Purine and cyclic nucleotide metabolites in human AsPC-1 pancreatic cancer cells treated with gemcitabine in ATP-supplemented medium

Human AsPC-1 pancreatic cancer cells grown with 40 µM extracellular ATP were treated for 72 h with 50 µM gemcitabine or with DMSO vehicle, then extracted in cold methanol. A targeted triple-quadrupole panel measured purine nucleotides, nucleosides and cAMP. Gemcitabine is a deoxycytidine analogue that is incorporated into DNA and inhibits ribonucleotide reductase, which depletes deoxyribonucleotide pools.

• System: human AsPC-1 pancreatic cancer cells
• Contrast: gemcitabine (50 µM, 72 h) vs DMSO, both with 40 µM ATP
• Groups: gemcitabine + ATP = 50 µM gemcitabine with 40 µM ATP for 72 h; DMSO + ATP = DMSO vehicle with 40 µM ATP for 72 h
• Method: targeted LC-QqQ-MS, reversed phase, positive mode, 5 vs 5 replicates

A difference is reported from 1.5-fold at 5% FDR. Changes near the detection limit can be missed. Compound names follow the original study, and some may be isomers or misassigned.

Of 8 compounds compared, 3 were higher and 1 lower in “gemcitabine + ATP” than in “DMSO + ATP”.

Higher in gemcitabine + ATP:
Inosine: 2.1-fold, 5/5 agree; Adenosine: 2-fold, 5/5 agree; cAMP: 1.8-fold, 5/5 agree.

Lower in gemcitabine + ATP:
2'-Deoxyadenosine: 3-fold, 4/5 agree.

Inosine, adenosine and cAMP are all higher with gemcitabine, in line with a build-up of purine breakdown products and signalling nucleotides, while 2'-deoxyadenosine is lower, consistent with reduced deoxyribonucleotide production. Only a handful of purine metabolites were measured, so these changes cannot be read as a picture of metabolism as a whole.